TRA2B Transformer 2 beta homolog, Canis lupus

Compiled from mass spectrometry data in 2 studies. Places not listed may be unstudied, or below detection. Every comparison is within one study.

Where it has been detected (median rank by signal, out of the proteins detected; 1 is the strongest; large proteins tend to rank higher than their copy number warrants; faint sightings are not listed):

- MDCK cells (Canis lupus familiaris with Influenza A virus) [#820 of 1300 (1 study)]
- SI-6 cells (Canis lupus familiaris with Influenza A virus) [#830 of 1300 (1 study)]
- mammary tumor [#1300 of 2000 (1 study)]